== Pseudomonas aeruginosa PA0565 Carboxymuconolactone decarboxylase-like domain-containing protein [Q9I5X1] ==

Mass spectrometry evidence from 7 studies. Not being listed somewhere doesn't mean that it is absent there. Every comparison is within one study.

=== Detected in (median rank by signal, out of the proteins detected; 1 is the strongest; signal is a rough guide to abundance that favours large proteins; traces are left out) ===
  cultured cells; rank 1200 of 2800 (5 studies, 560 to 2600)

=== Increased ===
  hydrogen peroxide (2 h) vs untreated 2 h control, in Pseudomonas aeruginosa clinical isolate LESB58 grown in cation-adjusted Mueller-Hinton broth: 16-fold (n=4)

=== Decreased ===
  piperacillin (4 h) vs untreated 4 h control, in Pseudomonas aeruginosa clinical isolate LESB58 grown in cation-adjusted Mueller-Hinton broth: 3.5-fold (n=4)
  oxaborole-resistant mutant 5 vs wild type, in Pseudomonas aeruginosa cultured in LB medium to early stationary phase: 3.1-fold (n=4)
  oxaborole-resistant mutant 7 vs wild type, in Pseudomonas aeruginosa cultured in LB medium to early stationary phase: 3.1-fold (n=4)
  oxaborole-resistant mutant 10 vs wild type, in Pseudomonas aeruginosa cultured in LB medium to early stationary phase: 3.8-fold (n=4)
  oxaborole-resistant mutant 11 vs wild type, in Pseudomonas aeruginosa cultured in LB medium to early stationary phase: 6.3-fold (n=4)

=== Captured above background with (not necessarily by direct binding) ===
  heme probe IW02 vs DMSO, in probe-labelled, biotin-enriched proteins from Pseudomonas aeruginosa PAO1 cells: 2.6-fold (n=4)